Coiled-coil domain-containing protein 32 (CCDC32) in Homo sapiens

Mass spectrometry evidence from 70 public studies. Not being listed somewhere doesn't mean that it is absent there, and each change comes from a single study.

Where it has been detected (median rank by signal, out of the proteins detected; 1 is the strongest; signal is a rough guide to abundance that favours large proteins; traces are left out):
IMR-32 cells: rank 280 of 3200 (1 study)
HEK293T cells (Homo sapiens with Severe acute respiratory syndrome coronavirus 2): rank 1800 of 5200 (1 study)
OVCAR-8 cells: rank 3300 of 6000 (1 study)
THP-1 cells: rank 3500 of 6100 (2 studies, 3300 to 3700)
AMO-1 cells: rank 3300 of 5300 (1 study)
jejunal mucosa: rank 3700 of 6400 (1 study)
jejunal enteroids: rank 3800 of 6700 (1 study)
MM.1S cells: rank 4000 of 7000 (3 studies, 3100 to 4800)
HEK293T cells: rank 4100 of 7100 (8 studies, middle half 2600 to 4800)
colon organoids: rank 4000 of 6800 (1 study)
MD55A3 cells: rank 4300 of 7700 (1 study)
EGI-1 cells: rank 3800 of 5800 (1 study)
U937 cells: rank 3600 of 5200 (2 studies, 2100 to 5100)
RKO cells: rank 4300 of 7400 (1 study)
lymphoma cell lines: rank 4800 of 9100 (1 study)
fibroblasts (Homo sapiens with human cytomegalovirus): rank 4100 of 6600 (1 study)
iPSC-derived neurons: rank 4200 of 6600 (1 study)
MV4-11 cells: rank 4200 of 6900 (2 studies, 2700 to 5800)
colorectal cancer organoids: rank 4000 of 6200 (1 study)
MIA PaCa-2 cells: rank 4200 of 6500 (2 studies, 3900 to 4500)
HCT116 cells: rank 4500 of 7400 (3 studies, 3900 to 5700)
HepG2 cells: rank 4700 of 7900 (2 studies, 3400 to 5900)
K562 cells: rank 4100 of 5900 (3 studies, 990 to 5300)
PANC-1 cells: rank 4800 of 8200 (2 studies, 3900 to 5700)
peripheral blood mononuclear cells: rank 4400 of 6600 (1 study)
mammary xenograft tumor (Homo sapiens with Mus musculus): rank 4900 of 8100 (1 study)
HT-29 cells: rank 5600 of 9400 (2 studies, 5100 to 6200)
iPSC-derived dopaminergic neurons: rank 5500 of 8800 (1 study)
SEM cells: rank 5300 of 8100 (1 study)
LS1034 cells: rank 5200 of 7900 (1 study)
SH-SY5Y cells: rank 5200 of 7500 (1 study)
PC-3 cells: rank 5500 of 8300 (2 studies, 5100 to 5900)
A549 cells: rank 5800 of 8700 (2 studies, 5400 to 6300)
NCI-H929 cells: rank 5800 of 8500 (1 study)

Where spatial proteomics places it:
cytosol (UniProt gives membrane and coated pit): HEK293 cells, SGBS adipocytes

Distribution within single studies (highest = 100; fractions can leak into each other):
BT-20 cells 100, CAL-51 cells 87, MCF7 cells 60, HCC38 cells 53, down to T47D cells 36
MOLT-16 cells 100, TANOUE cells 97, COG-LL-356h cells 93, Kasumi-10 cells 87, down to DND-41 cells 31

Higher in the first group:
embryoid body differentiation vs undifferentiated stem cells, in embryoid bodies differentiated from human HS980 embryonic stem cells vs human HS980 embryonic stem cells: 1.7x (n=3)
auxin-induced UPF1 depletion (12 h) vs DMSO, in human HCT116 cells with auxin-inducible degron-tagged UPF1: 1.5x (n=3)
auxin-induced UPF1 depletion (18 h) vs DMSO, in human HCT116 cells with auxin-inducible degron-tagged UPF1: 1.6x (n=5)
auxin-induced UPF1 depletion (24 h) vs DMSO, in human HCT116 cells with auxin-inducible degron-tagged UPF1: 1.9x (n=4)
elesclomol with CuCl2 vs vehicle (DMSO), in human HT-1080 fibrosarcoma cells: 2.1x (n=3)
ionizing radiation-induced senescence vs proliferating cells, in human hTERT RPE-1 retinal pigment epithelial cells: 2x (n=4)
Ngn2-induced neurons (18 days) vs hiPSCs, in human hiPSC-derived Ngn2-induced neurons vs human hiPSCs: 3.1x (n=2)
FGF2 (24 h) vs control, in human MCF-7 breast cancer cells: quantified only in FGF2 24 h (n=3)
FGF4 (24 h) vs control, in human MCF-7 breast cancer cells: quantified only in FGF4 24 h (n=3)
3 nM carfilzomib (16 h) vs DMSO, in human OPM2 multiple myeloma cells: 1.4x (n=3)
CTCF degradation by IAA (48 h) vs untreated, in human SEM B-cell acute lymphoblastic leukemia cells carrying an auxin-inducible degron on CTCF: 1.4x (n=3)
MZ1-resistant vs parental, in human SUM159 breast cancer cells: 2.8x (n=4)

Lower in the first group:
EBV infection (2 days) vs uninfected, in primary B cells isolated from human peripheral blood and cultured: 1.4x (n=3)
EBV infection (4 days) vs uninfected, in primary B cells isolated from human peripheral blood and cultured: 1.4x (n=3)
EBV infection (7 days) vs uninfected, in primary B cells isolated from human peripheral blood and cultured: 1.3x (n=3)
EBV infection (14 days) vs uninfected, in primary B cells isolated from human peripheral blood and cultured: 1.5x (n=3)
EBV infection (28 days) vs uninfected, in primary B cells isolated from human peripheral blood and cultured: 1.6x (n=3)
interferon gamma (600 ng/ml, 48 h) vs DMSO vehicle control, in colorectal cancer patient-derived organoid cells expanded in culture: 1.6x (n=3)
orthochromatic stage vs polychromatophilic stage, in FACS-sorted erythroid cells from in vitro differentiation of human CD34+ hematopoietic stem and progenitor cells: 2.4x (n=4)
hypoxia (1% O2, 1 week) vs normoxia (21% O2), in human HEK293 wild-type cells: 2.6x (n=3)
10-fold excess cysteine vs complete medium (24 h), in human HEK293T cells: 1.6x (n=4)
narciclasine (24 h) vs DMSO, in human HMC3 microglial cells: 2x (n=3)
iPSC 201B7 vs parental dermal fibroblasts, in human induced pluripotent stem cells 201B7 vs human dermal fibroblasts HDF1388 in culture: 2.1x (n=3)
10-fold excess cysteine vs complete medium (24 h), in human K562 cells: 1.6x (n=4)
compound T (48 h) vs DMSO, in human LNCaP cells: 2.5x (n=3)
large cell neuroendocrine carcinoma vs adenocarcinoma, in early-stage non-small cell lung cancer tumours: 1.4x (n=10)
CD44 siRNA knockdown vs control, in human MDA-MB-231 breast cancer cells: 1.3x (n=3)
E14 (1 µM, 18 h) vs DMSO, in human MM.1S multiple myeloma cells: 2x (n=4)
IFN-γ (48 h) vs no IFN-γ, both with PTP4A1 siRNA, in human NCI-H1944 lung adenocarcinoma cells: 1.5x (n=3)
PRLX-93936 (500 nM, 10 h) vs DMSO, in human PANC-1 pancreatic cancer cells: 1.5x (n=3)
compound T (48 h) vs DMSO, in human PC3 cells: 2.8x (n=3)
EZH2 inhibitor vs DMSO, in human SU-DHL-6 diffuse large B cell lymphoma cells: 1.5x (n=4)
DOT1L inhibitor plus EZH2 inhibitor vs DMSO, in human SU-DHL-6 diffuse large B cell lymphoma cells: 1.9x (n=4)
MVA infection (4 h) vs mock-infected (4 h), in PMA-differentiated human THP-1 macrophages: 1.6x (n=2)
MVA infection (12 h) vs mock-infected (12 h), in PMA-differentiated human THP-1 macrophages: 1.7x (n=2)
MVA infection with cytosine arabinoside (12 h) vs mock-infected (12 h), in PMA-differentiated human THP-1 macrophages: 2x (n=2)
PMA-differentiated M0 macrophages vs undifferentiated THP-1 monocytes, in PMA-differentiated human THP-1 macrophages vs human THP-1 cells: 2.1x (n=3)
DON vs untreated, in human U937 promonocytic cells: 1.5x (n=3)
DON plus prostratin vs untreated, in human U937 promonocytic cells: 1.6x (n=3)